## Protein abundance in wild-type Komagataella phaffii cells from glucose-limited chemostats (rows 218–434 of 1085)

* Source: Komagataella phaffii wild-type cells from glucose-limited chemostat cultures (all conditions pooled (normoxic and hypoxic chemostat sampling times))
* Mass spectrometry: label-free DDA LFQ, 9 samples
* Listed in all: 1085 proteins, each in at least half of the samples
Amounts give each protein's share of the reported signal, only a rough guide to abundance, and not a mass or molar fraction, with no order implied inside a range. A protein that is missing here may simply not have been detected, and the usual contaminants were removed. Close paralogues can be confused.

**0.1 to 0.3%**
gene	description
FAS1	Fatty acid synthase subunit beta
LSM1	U6 snRNA-associated Sm-like protein LSm1
NIT3	Nitrilase superfamily member
PP7435_Chr2-0727	Putative cysteine synthase
PP7435_Chr2-0940	Putative hydroxyacid dehydrogenases
PpPIR1	Protein with internal repeats 1
RPL35B	60S ribosomal protein L35-B
RPS10A	40S ribosomal protein S10-A
THS1	Threonine--tRNA ligase

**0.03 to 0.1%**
gene	protein
ABP1	Actin-binding protein
ADE1	Phosphoribosylaminoimidazole-succinocarboxamide synthase
ADE12	Adenylosuccinate synthetase
ADK1	Adenylate kinase
AIM7	Arp2/3 complex associating protein
AIP1	Actin cortical patch component
ALA1	Alanine--tRNA ligase
AOX1	Alcohol oxidase 1
APE2	Aminopeptidase
ARC1	tRNA and methionyl-and glutamyl-tRNA synthetases binding protein
ARC15	Actin-related protein 2/3 complex subunit 5
ARG1	Argininosuccinate synthase
ARG3	Ornithine carbamoyltransferase
ARG5,6	Acetylglutamate kinase and N-acetyl-gamma-glutamyl-phosphate reductase
ARG8	Acetylornithine aminotransferase, mitochondrial
ARO4	Phospho-2-dehydro-3-deoxyheptonate aldolase
ARO8	Aromatic/aminoadipate aminotransferase 1
ARO9	Aromatic amino acid aminotransferase 2
ARP2	Actin-related protein 2
ARP3	Actin-related protein 3
ATP4	ATP synthase subunit 4
ATP5	ATP synthase subunit 5, mitochondrial
BAT1	Branched-chain-amino-acid aminotransferase
BFR1	MRNP complexes comonent
BGL2	Endo-beta-1,3-glucanase
CAP2	F-actin-capping protein subunit beta
CAT2	Carnitine acetyltransferase
CDC33	Translation initiation factor eIF4E
CDC60	Leucine--tRNA ligase
CIC1	Proteasome-interacting protein
CIR1	Probable electron transfer flavoprotein subunit beta
CLC1	Clathrin light chain
COR1	Ubiquinol cytochrome-c reductase complex core subunit
COX6	Cytochrome c oxidase subunit 6, mitochondrial
CPA1	Carbamoyl-phosphate synthase (glutamine-hydrolyzing)
CPA2	Carbamoyl-phosphate synthase arginine-specific large chain
CPR3	Peptidyl-prolyl cis-trans isomerase
CPR5	Peptidyl-prolyl cis-trans isomerase
CPS1	Carboxypeptidase S
CRN1	Coronin
CYB2	Cytochrome b2
CYS3	Cystathionine gamma-lyase
DAL2	Allantoicase
DED1	RNA helicase
DED81	Asparagine--tRNA ligase
DLD2	D-lactate dehydrogenase
DPS1	Aspartate--tRNA ligase
DSK2	Ubiquitin binding protein
ECM4	Glutathione S-transferase omega-like 2
EDE1	Endocytic proteins
EEP1	Putative endonuclease/Exonuclease/Phosphatase
EIS1	Eisosome assembly protein
ERG20	Farnesyl pyrophosphate synthase
EXG1	Cell wall exo-1,3-beta-glucanase
FAA1	Long chain fatty acyl-CoA synthetase
FAS2	Fatty acid synthase subunit alpha
FBP1	Fructose-bisphosphatase
FGH1	S-formylglutathione hydrolase
FLO5-1	Putative lectin-like protein
FMO1-5	Flavin-containing monooxygenase
GAD1	Glutamate decarboxylase
GAS1-2	1,3-beta-glucanosyltransferase
GAS3	1,3-beta-glucanosyltransferase
GCD11	Protein-synthesizing GTPase
GCV1	Aminomethyltransferase
GCV3	Glycine cleavage system H protein
GDB1	Glycogen debranching enzyme
GDH2	NAD-specific glutamate dehydrogenase
GDH3	Glutamate dehydrogenase
GLC7	Serine/threonine-protein phosphatase
GLO1	Lactoylglutathione lyase
GLT1	Glutamate synthase (NADH)
GOR1	Glyoxylate reductase
GUA1	GMP synthase [glutamine-hydrolyzing]
GUK1	Guanylate kinase
GVP36	BAR domain-containing protein
HEM13	Coproporphyrinogen oxidase
HIS4	Histidine biosynthesis trifunctional protein
HMO1	Chromatin associated high mobility group family member
HOM2	Aspartate-semialdehyde dehydrogenase
HOM6	Homoserine dehydrogenase
HPT1	Hypoxanthine-guanine phosphoribosyltransferase
HRP1	Cleavage factor I subunit
HSP104	Heat shock protein
HTS1	Histidine--tRNA ligase
HTZ1	Histone H2A
ILS1	Isoleucine--tRNA ligase
IMD3	Inosine-5-monophosphate dehydrogenase
INP53	Phosphoinositide 5-phosphatase
KGD2	Dihydrolipoyllysine-residue succinyltransferase
KRS1	Lysine--tRNA ligase
LAP2	Leukotriene A(4) hydrolase
LEU2	3-isopropylmalate dehydrogenase
LYS12	Homo-isocitrate dehydrogenase
LYS2	Alpha-aminoadipate reductase
LYS20	Homocitrate synthase
LYS4	Homoaconitase, mitochondrial
MAM33	Oxidative phosphorylation protein
MBF1	Transcriptional coactivator
MCR1	NADH-cytochrome b5 reductase
MDH3	Malate dehydrogenase
MET10	Assimilatory sulfite reductase, subunit alpha
MET5	Sulfite reductase
MEU1	S-methyl-5-thioadenosine phosphorylase
MIR1	Mitochondrial phosphate carrier
MLC1	Myo1p essential light chain 1
MLS1	Malate synthase
MVD1	Diphosphomevalonate decarboxylase
NAP1	Histone chaperone
NOP56	Box C/D snoRNP complexes component
NOP58	Pre-rRNA processing, 18S rRNA synthesis, and snoRNA synthesis protein
OLA1	Obg-like ATPase 1
OYE3-1	NADPH oxidoreductase containing flavin mononucleotide
PDA1	Pyruvate dehydrogenase E1 component subunit alpha
PFK1	ATP-dependent 6-phosphofructokinase
PFK2	ATP-dependent 6-phosphofructokinase
PFY1	Profilin
POL30	Proliferating cell nuclear antigen
POR1	Mitochondrial porin
PP7435_Chr1-0073	Uncharacterized protein
PP7435_Chr1-0533	RRM domain-containing protein
PP7435_Chr1-1132	Dipeptidyl peptidase 3
PP7435_Chr1-1314	Cysteine--tRNA ligase
PP7435_Chr1-1516	NAD(P)-bd_dom domain-containing protein
PP7435_Chr2-0578	HotDog ACOT-type domain-containing protein
PP7435_Chr2-0659	Putative aryl-alcohol dehydrogenase
PP7435_Chr3-0591	Phosphatase
PP7435_Chr3-0767	DUF1749-domain-containing protein
PP7435_Chr3-1069	Arginine--tRNA ligase
PP7435_Chr3-1117	Cystathionine beta-lyase
PP7435_Chr3-2326	Thioredoxin-like_fold domain-containing protein
PP7435_Chr3-2865	Sm domain-containing protein
PP7435_Chr4-0099	HMG box domain-containing protein
PP7435_Chr4-0424	Putative pyridoxine 4-dehydrogenase
PP7435_Chr4-0817	NMT1 domain-containing protein
PPA2	Inorganic diphosphatase
PPH22	Serine/threonine-protein phosphatase
PpPfk	6-phosphofructokinase gamma subunit
PRB1	Vacuolar proteinase B
PRC1	Carboxypeptidase
PRD1	Zinc metalloendopeptidase
PRE2	Proteasome endopeptidase complex
PRE3	Proteasome endopeptidase complex
PRE4	Proteasome subunit beta
PRE5	20S proteasome subunit alpha type-6
PRE6	20S proteasome subunit alpha type-4
PRE7	20S proteasome subunit beta type-6
PRE9	20S proteasome subunit alpha type-3
PRX5	Peroxiredoxin
PSA1-1	Mannose-1-phosphate guanylyltransferase
PST1	Cell wall protein
PST2	Putative flavodoxin-like protein
PTC2	Type 2C protein phosphatase (PP2C)
PUP2	20S proteasome subunit alpha type-5
PUP3	20S proteasome subunit beta type-3
QNS1	Glutamine-dependent NAD(+) synthetase
QRI1	UDP-N-acetylglucosamine pyrophosphorylase
RAD23	UV excision repair protein RAD23
RIB3	3,4-dihydroxy-2-butanone 4-phosphate synthase
RKI1-1	Ribose-5-phosphate isomerase
RPL12B	60S ribosomal protein L12-B
RPL24B	60S ribosomal protein L24-B
RPL29	60S ribosomal protein L29
RPL39	60S ribosomal protein L39
RPL6A	60S ribosomal protein L6-A
RPL9B	60S ribosomal protein L9-B
RPP2B	60S ribosomal protein P2-beta
RPS11B	40S ribosomal protein S11-B
RPS21A	40S ribosomal protein S21
RPS28B	40S ribosomal protein S28-A
RPS6B	40S ribosomal protein S6
RPT1	26S protease regulatory subunit
RPT5	26S protease regulatory subunit
SAC6	Fimbrin, actin-bundling protein
SCL1	20S proteasome subunit alpha type-1
SEC17	Alpha-soluble NSF attachment protein (SNAP-alpha) (N-ethylmaleimide-sensitive factor attachment protein alpha) (Vesicular-fusion protein SEC17) (Alpha-SNAP chaperone)
SER1	Phosphoserine transaminase
SGT2	Glutamine-rich cytoplasmic cochaperone
SHB17	Sedoheptulose 1,7-bisphosphatase
SHP1	UBX domain-containing protein 1
SKP1	E3 ubiquitin ligase complex SCF subunit
SMT3	Ubiquitin-like protein
SOL1	6-phosphogluconolactonase-like protein
SOU1-2	Peroxisomal 2,4-dienoyl-CoA reductase
SPT16	FACT complex subunit
SRM1	Nucleotide exchange factor for Gsp1p
STO100	Putative stomatin-like protein
SUB2	RNA helicase
SUI1-1	Translation initiation factor eIF-1
SUI3	Translation initiation factor 2 subunit beta
SUR7	Eisosomes component
TFS1	Carboxypeptidase Y inhibitor
THI6	Thiamine biosynthetic bifunctional enzyme
THR4	Threonine synthase
TIF4632	Translation initiation factor eIF4G
TIF5	Translation initiation factor eIF5
TIF6	Eukaryotic translation initiation factor 6
TIM11	ATP synthase subunit e, mitochondrial
TRX1	Thioredoxin
TUB1	Tubulin alpha chain
TYS1	Tyrosine--tRNA ligase
UBA1	E1 ubiquitin-activating enzyme
VMA1	H(+)-transporting two-sector ATPase
VMA4	V-type proton ATPase subunit E of the V1 peripheral membrane domain
YDJ1	Type I HSP40 co-chaperone
YPR1	NADPH-dependent aldo-keto reductase
ZTA1	NADPH-dependent quinone reductase
ZUO1	Ribosome-associated chaperone